== Macaca fascicularis DDOST (Dolichyl-diphosphooligosaccharide--protein glycosyltransferase 48 kDa subunit) ==

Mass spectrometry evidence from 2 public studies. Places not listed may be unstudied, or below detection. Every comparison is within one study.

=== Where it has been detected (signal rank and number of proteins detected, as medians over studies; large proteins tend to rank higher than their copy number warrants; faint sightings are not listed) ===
- spinal cord	rank 2100 of 5200 (1 study)
- cerebral cortex	rank 2800 of 5300 (1 study)

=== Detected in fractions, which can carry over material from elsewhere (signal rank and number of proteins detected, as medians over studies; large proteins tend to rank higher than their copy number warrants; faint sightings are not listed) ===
- cerebral cortex, synaptosomes	rank 1300 of 7900 (1 study)